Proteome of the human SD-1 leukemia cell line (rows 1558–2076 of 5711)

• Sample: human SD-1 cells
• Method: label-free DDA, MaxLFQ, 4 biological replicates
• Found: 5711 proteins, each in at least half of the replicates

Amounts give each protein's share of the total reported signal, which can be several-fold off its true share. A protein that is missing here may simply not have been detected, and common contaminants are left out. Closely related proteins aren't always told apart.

• WDHD1 | 95 ppm
• APOBEC3C | 95 ppm
• SMARCE1 | 95 ppm
• ITGA6 | 95 ppm
• MYO5A | 95 ppm
• SEC61B | 95 ppm
• PAPSS1 | 95 ppm
• TBL1XR1 | 95 ppm
• CENPF | 95 ppm
• ADNP | 94 ppm
• NUP54 | 94 ppm
• SCRN1 | 94 ppm
• TPX2 | 94 ppm
• CTSZ | 94 ppm
• EIF2B1 | 94 ppm
• ARMC6 | 94 ppm
• RB1 | 94 ppm
• SCFD1 | 94 ppm
• RAD21 | 93 ppm
• RBM17 | 93 ppm
• WDFY4 | 93 ppm
• AK3 | 93 ppm
• TMED5 | 93 ppm
• DPY30 | 93 ppm
• CDC73 | 93 ppm
• RIF1 | 93 ppm
• NDUFA9 | 93 ppm
• PMM2 | 93 ppm
• BZW2 | 93 ppm
• MRPS23 | 93 ppm
• STK26 | 93 ppm
• MRPL38 | 93 ppm
• SRPK1 | 93 ppm
• H2BC21/H2BC11/H2BC3/… | 92 ppm
• TRIP10 | 92 ppm
• SMARCD2 | 92 ppm
• PDLIM5 | 92 ppm
• TIMM13 | 92 ppm
• TTI1 | 92 ppm
• NDUFAB1 | 92 ppm
• TTC1 | 92 ppm
• UTP15 | 92 ppm
• TRNT1 | 91 ppm
• CARHSP1 | 91 ppm
• AKR7A2 | 91 ppm
• APOBEC3G | 91 ppm
• NPM3 | 91 ppm
• DBN1 | 91 ppm
• IFI35 | 91 ppm
• MYO1E | 91 ppm
• MESD | 91 ppm
• LSM4 | 91 ppm
• GRN | 90 ppm
• SF3B4 | 90 ppm
• DAP3 | 90 ppm
• OCIAD1 | 90 ppm
• CLASP2 | 90 ppm
• BCAT2 | 90 ppm
• STAU1 | 90 ppm
• KLC1 | 90 ppm
• TMEM109 | 90 ppm
• SEC63 | 90 ppm
• PSMD10 | 89 ppm
• PLA2G4A | 89 ppm
• XAB2 | 89 ppm
• WNK1 | 89 ppm
• MAP4K4 | 89 ppm
• MRPS9 | 89 ppm
• MIA3 | 89 ppm
• BPNT1 | 89 ppm
• BAZ1A | 89 ppm
• RPS10 | 89 ppm
• USP24 | 89 ppm
• ACTR1B | 88 ppm
• PUS1 | 88 ppm
• RRS1 | 88 ppm
• POR | 88 ppm
• PIP4K2A | 88 ppm
• ZPR1 | 88 ppm
• KPNA4 | 88 ppm
• UBQLN1 | 88 ppm
• NFS1 | 88 ppm
• KIF2C | 88 ppm
• UBA3 | 88 ppm
• CHD2 | 88 ppm
• RPAP3 | 88 ppm
• CSNK2B | 88 ppm
• FAS | 88 ppm
• IQGAP2 | 87 ppm
• APOL3 | 87 ppm
• CNPY3 | 87 ppm
• SUN2 | 87 ppm
• WDR82 | 87 ppm
• NDUFA8 | 87 ppm
• PIN1 | 87 ppm
• RFC3 | 87 ppm
• BTF3L4 | 87 ppm
• CWC27 | 87 ppm
• PPP1R8 | 86 ppm
• MRPS2 | 86 ppm
• MRPS7 | 86 ppm
• PYGB | 86 ppm
• POLDIP2 | 86 ppm
• TRIP12 | 86 ppm
• IMPA1 | 86 ppm
• NDUFV3 | 86 ppm
• NDUFA10 | 86 ppm
• PKN1 | 85 ppm
• NUCKS1 | 85 ppm
• CLPB | 85 ppm
• GMPPA | 85 ppm
• GLRX | 85 ppm
• SLC25A13 | 85 ppm
• NXF1 | 85 ppm
• SF3B6 | 85 ppm
• PDE12 | 85 ppm
• CD58 | 85 ppm
• GPS1 | 85 ppm
• NIP7 | 84 ppm
• IRAG2 | 84 ppm
• CSTF1 | 84 ppm
• GGCT | 84 ppm
• ATP5IF1 | 84 ppm
• NEMF | 84 ppm
• FAM3C | 84 ppm
• SEC24A | 84 ppm
• NCLN | 84 ppm
• FKBP2 | 84 ppm
• XPOT | 84 ppm
• WAS | 84 ppm
• SLC1A4 | 84 ppm
• RAB3GAP2 | 84 ppm
• SLC25A11 | 84 ppm
• DNTTIP2 | 84 ppm
• DFFA | 83 ppm
• CPSF3 | 83 ppm
• MDC1 | 83 ppm
• TXNDC12 | 83 ppm
• EIF4A2 | 83 ppm
• TMX2 | 83 ppm
• NDUFS2 | 83 ppm
• DOCK10 | 83 ppm
• AHCTF1 | 83 ppm
• CNP | 83 ppm
• PWP1 | 83 ppm
• CAPNS1 | 83 ppm
• VWA8 | 83 ppm
• GAK | 83 ppm
• SPN | 82 ppm
• SYNGR2 | 82 ppm
• HSPA14 | 82 ppm
• VAPB | 82 ppm
• NMI | 82 ppm
• LGALS3 | 82 ppm
• STX7 | 82 ppm
• GOLGA3 | 82 ppm
• MTX1 | 82 ppm
• SLC1A5 | 82 ppm
• P4HA1 | 82 ppm
• PPIH | 82 ppm
• MAP4K1 | 82 ppm
• CDK6 | 82 ppm
• TMA7 | 82 ppm
• SLC25A12 | 81 ppm
• UROD | 81 ppm
• CAMK2D | 81 ppm
• PHGDH | 81 ppm
• MRPL44 | 81 ppm
• LRRFIP2 | 81 ppm
• LSM14A | 81 ppm
• YTHDF3 | 81 ppm
• RAB1B | 81 ppm
• MTX2 | 81 ppm
• ZMPSTE24 | 81 ppm
• AGFG1 | 81 ppm
• OAS2 | 81 ppm
• EIF2B2 | 81 ppm
• NUBP2 | 81 ppm
• PGRMC1 | 80 ppm
• GM2A | 80 ppm
• RANBP3 | 80 ppm
• AFDN | 80 ppm
• SNX3 | 80 ppm
• ENO2 | 80 ppm
• DNMBP | 80 ppm
• GYS1 | 80 ppm
• ACTR1A | 80 ppm
• SPTLC1 | 80 ppm
• TMX3 | 79 ppm
• LAMP2 | 79 ppm
• STAG2 | 79 ppm
• HSDL2 | 79 ppm
• MPHOSPH10 | 79 ppm
• PAK1 | 79 ppm
• GMPPB | 79 ppm
• PPIG | 79 ppm
• DNAJC13 | 79 ppm
• DNPEP | 79 ppm
• DCAF1 | 79 ppm
• ZNF326 | 79 ppm
• TEX10 | 79 ppm
• URB1 | 79 ppm
• EPS15L1 | 79 ppm
• TFG | 79 ppm
• SRC | 79 ppm
• PTGES2 | 78 ppm
• HAT1 | 78 ppm
• MYG1 | 78 ppm
• PYCR1 | 78 ppm
• NCF4 | 78 ppm
• TIMM50 | 78 ppm
• TSFM | 78 ppm
• CZIB | 78 ppm
• PPP6C | 78 ppm
• GAR1 | 78 ppm
• PRKAR2A | 78 ppm
• OSTF1 | 78 ppm
• NUP88 | 78 ppm
• NAE1 | 78 ppm
• EIF2D | 78 ppm
• CRKL | 78 ppm
• POLDIP3 | 78 ppm
• KCNAB2 | 78 ppm
• CPT2 | 78 ppm
• RIC8A | 77 ppm
• SYNE2 | 77 ppm
• RFC1 | 77 ppm
• ASF1B | 77 ppm
• HBS1L | 77 ppm
• HDHD5 | 77 ppm
• NOP16 | 77 ppm
• AGL | 77 ppm
• HEXB | 77 ppm
• HINT2 | 77 ppm
• YKT6 | 77 ppm
• DHX36 | 77 ppm
• ROCK1 | 77 ppm
• TUBA1C | 77 ppm
• TRRAP | 77 ppm
• LIMS1 | 77 ppm
• PDCD6 | 77 ppm
• ERLIN2 | 77 ppm
• ANKHD1 | 77 ppm
• MRPL39 | 77 ppm
• RPL22L1 | 77 ppm
• DNAJC2 | 77 ppm
• LNPEP | 76 ppm
• ZW10 | 76 ppm
• RRP9 | 76 ppm
• NT5C2 | 76 ppm
• NUP85 | 76 ppm
• CEP170 | 76 ppm
• COLGALT1 | 76 ppm
• ZC3H7A | 76 ppm
• NDUFS6 | 76 ppm
• LARP4B | 76 ppm
• NCSTN | 76 ppm
• IRF2BP2 | 75 ppm
• LSM3 | 75 ppm
• MRPL13 | 75 ppm
• PSME4 | 75 ppm
• ELP1 | 75 ppm
• CLPP | 75 ppm
• HTT | 75 ppm
• NIPSNAP2 | 75 ppm
• GNL2 | 75 ppm
• POLR2E | 75 ppm
• REEP5 | 75 ppm
• RABGGTA | 75 ppm
• EEFSEC | 75 ppm
• TRIM22 | 75 ppm
• TP53BP1 | 75 ppm
• ACTBL2 | 75 ppm
• NUDCD1 | 75 ppm
• CTSS | 75 ppm
• DICER1 | 75 ppm
• RELA | 75 ppm
• FAH | 75 ppm
• RUFY1 | 74 ppm
• LRPAP1 | 74 ppm
• TOMM34 | 74 ppm
• UCK2 | 74 ppm
• CLTB | 74 ppm
• CUL2 | 74 ppm
• KIFC1 | 74 ppm
• CLASP1 | 74 ppm
• CYFIP2 | 74 ppm
• CDK5RAP3 | 74 ppm
• ARHGEF7 | 74 ppm
• DDI2 | 74 ppm
• CDK12 | 74 ppm
• DHFR | 74 ppm
• SMARCA2 | 73 ppm
• VPS52 | 73 ppm
• DNAJC3 | 73 ppm
• PDHX | 73 ppm
• UTP6 | 73 ppm
• TBCE | 73 ppm
• CSTF3 | 73 ppm
• BACC1 | 73 ppm
• PPT1 | 73 ppm
• RBM15 | 73 ppm
• LPCAT1 | 73 ppm
• HNRNPH2 | 73 ppm
• SLC25A1 | 73 ppm
• GTF3C1 | 72 ppm
• SEPHS1 | 72 ppm
• DIDO1 | 72 ppm
• SYAP1 | 72 ppm
• CTNNBL1 | 72 ppm
• DCK | 72 ppm
• UPF2 | 72 ppm
• NUFIP2 | 72 ppm
• LGMN | 72 ppm
• ABCF3 | 72 ppm
• NCOA5 | 72 ppm
• ECHDC1 | 72 ppm
• IVD | 72 ppm
• CHMP1A | 72 ppm
• IKZF1 | 71 ppm
• EDC3 | 71 ppm
• HGH1 | 71 ppm
• GSN | 71 ppm
• PRPS2 | 71 ppm
• RHOT2 | 71 ppm
• NDUFS7 | 71 ppm
• TUBA1A | 71 ppm
• FRYL | 71 ppm
• NOSIP | 71 ppm
• AUP1 | 71 ppm
• RBBP6 | 71 ppm
• TERF2IP | 71 ppm
• MADD | 71 ppm
• UBAP2 | 71 ppm
• CD82 | 70 ppm
• HYPK | 70 ppm
• ISOC1 | 70 ppm
• IDH3G | 70 ppm
• NDUFA13 | 70 ppm
• CLNS1A | 70 ppm
• RBM27 | 70 ppm
• SIN3A | 70 ppm
• ISG20L2 | 70 ppm
• ADAM10 | 70 ppm
• SACM1L | 70 ppm
• DDX50 | 70 ppm
• TMED2 | 70 ppm
• RAB11FIP1 | 70 ppm
• POLR1B | 70 ppm
• STAM | 70 ppm
• PPAT | 70 ppm
• DPP7 | 70 ppm
• DHX16 | 70 ppm
• MAGED2 | 70 ppm
• BCAS2 | 70 ppm
• NHP2 | 69 ppm
• ZC3H11A | 69 ppm
• CUL4B | 69 ppm
• MAD2L1 | 69 ppm
• FHOD1 | 69 ppm
• ATP5PF | 69 ppm
• RAE1 | 69 ppm
• VPS26A | 69 ppm
• CDK2 | 69 ppm
• KIF4A | 69 ppm
• SPCS3 | 69 ppm
• MRPL11 | 69 ppm
• SLC25A4 | 69 ppm
• MRPL15 | 69 ppm
• ASMTL | 69 ppm
• PIK3R1 | 69 ppm
• EIF2B3 | 69 ppm
• BOD1L1 | 69 ppm
• YME1L1 | 69 ppm
• MRPS31 | 69 ppm
• ARAP1 | 69 ppm
• ZNF598 | 69 ppm
• VAV1 | 69 ppm
• FADS2 | 69 ppm
• SERF2 | 68 ppm
• RTF1 | 68 ppm
• WDR75 | 68 ppm
• FDFT1 | 68 ppm
• PALS2 | 68 ppm
• KDM3B | 68 ppm
• PTPA | 68 ppm
• ENOPH1 | 68 ppm
• THOC3 | 68 ppm
• TMEM33 | 68 ppm
• DHX38 | 68 ppm
• PPAN | 68 ppm
• AHCYL1 | 68 ppm
• EXOSC4 | 68 ppm
• KIF15 | 67 ppm
• RPRD1B | 67 ppm
• PRRC2A | 67 ppm
• RPF2 | 67 ppm
• MSTO1 | 67 ppm
• SQSTM1 | 67 ppm
• RAC1 | 67 ppm
• FAM50A | 67 ppm
• NMD3 | 67 ppm
• CDC40 | 67 ppm
• MIX23 | 67 ppm
• SLC29A1 | 67 ppm
• LAMTOR5 | 67 ppm
• AMPD2 | 67 ppm
• TAOK3 | 67 ppm
• UNC13D | 67 ppm
• ESYT2 | 67 ppm
• TACC1 | 67 ppm
• ADGRE5 | 67 ppm
• MAGT1 | 67 ppm
• MRPL19 | 67 ppm
• CPNE1 | 67 ppm
• HMBS | 67 ppm
• MRPL17 | 67 ppm
• THOC5 | 67 ppm
• NOP9 | 66 ppm
• CD99 | 66 ppm
• PRKACB | 66 ppm
• DPP9 | 66 ppm
• PDCL3 | 66 ppm
• IL16 | 66 ppm
• COPS5 | 66 ppm
• HECTD1 | 66 ppm
• LAS1L | 66 ppm
• DNAAF5 | 66 ppm
• ACSL4 | 65 ppm
• GCLM | 65 ppm
• NDUFA6 | 65 ppm
• UTP18 | 65 ppm
• GSDMD | 65 ppm
• TBL2 | 65 ppm
• LSM12 | 65 ppm
• MAP2K3 | 65 ppm
• PAPOLA | 65 ppm
• BTAF1 | 65 ppm
• PGP | 65 ppm
• MPST | 65 ppm
• NTPCR | 65 ppm
• MRPL49 | 65 ppm
• TXLNG | 65 ppm
• PBRM1 | 65 ppm
• RTN3 | 65 ppm
• MCTS1 | 65 ppm
• GPX1 | 65 ppm
• MORF4L1 | 65 ppm
• FAM114A2 | 65 ppm
• GIT2 | 65 ppm
• LIG3 | 65 ppm
• SMPD4 | 65 ppm
• STUB1 | 64 ppm
• ARHGAP4 | 64 ppm
• RPS6KA3 | 64 ppm
• PIK3CD | 64 ppm
• LACTB2 | 64 ppm
• THOC1 | 64 ppm
• FAM162A | 64 ppm
• ERGIC1 | 64 ppm
• FKBP15 | 64 ppm
• AKAP8 | 64 ppm
• PEA15 | 64 ppm
• KRR1 | 64 ppm
• MRPL9 | 64 ppm
• SKIC3 | 64 ppm
• PTBP3 | 64 ppm
• PHF6 | 64 ppm
• HCCS | 64 ppm
• HMGB3 | 63 ppm
• PSMF1 | 63 ppm
• SCAF8 | 63 ppm
• HGS | 63 ppm
• RBM22 | 63 ppm
• SYNE3 | 63 ppm
• PEPD | 63 ppm
• TXNDC9 | 63 ppm
• UBLCP1 | 63 ppm
• SCO1 | 63 ppm
• MRPS34 | 63 ppm
• GATAD2B | 63 ppm
• FAM136A | 63 ppm
• PSPH | 63 ppm
• GALK1 | 63 ppm
• MCCC1 | 63 ppm
• DHRS7 | 63 ppm
• OTULIN | 63 ppm
• CC2D1A | 63 ppm
• NLN | 63 ppm
• CD47 | 63 ppm
• NSDHL | 63 ppm
• TAPBPL | 63 ppm
• CTR9 | 63 ppm
• GEMIN4 | 63 ppm
• NUP188 | 63 ppm
• MT-CO1 | 62 ppm
• ATAD1 | 62 ppm
• CCDC22 | 62 ppm
• SPAG9 | 62 ppm
• MYDGF | 62 ppm
• HELLS | 62 ppm
• RABEP1 | 62 ppm
• UBQLN4 | 62 ppm
• POLR1C | 62 ppm
• GSDME | 62 ppm
• PAIP1 | 62 ppm
• PPP3CA | 62 ppm
• ESF1 | 62 ppm
• RNASET2 | 62 ppm
• IREB2 | 62 ppm
• RRP7A | 62 ppm
• PRIM2 | 62 ppm
• UTP4 | 62 ppm
• TBCD | 62 ppm
• ATP2A3 | 62 ppm
• TRMT6 | 61 ppm
• PLIN2 | 61 ppm
• DOHH | 61 ppm
• LSM2 | 61 ppm